== Equus caballus SNRPN – small nuclear ribonucleoprotein polypeptide N [ENSECAP00000015877] ==

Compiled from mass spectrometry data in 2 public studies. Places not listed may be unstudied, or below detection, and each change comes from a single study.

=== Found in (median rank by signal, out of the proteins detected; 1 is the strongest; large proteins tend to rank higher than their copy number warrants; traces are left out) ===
• endometrium  no. 360 of 2000 (1 study)
• left atrium  no. 2600 of 4500 (1 study)
• left ventricle  no. 2800 of 4500 (1 study)
• right ventricle  no. 2800 of 4600 (1 study)
• right atrium  no. 3000 of 4800 (1 study)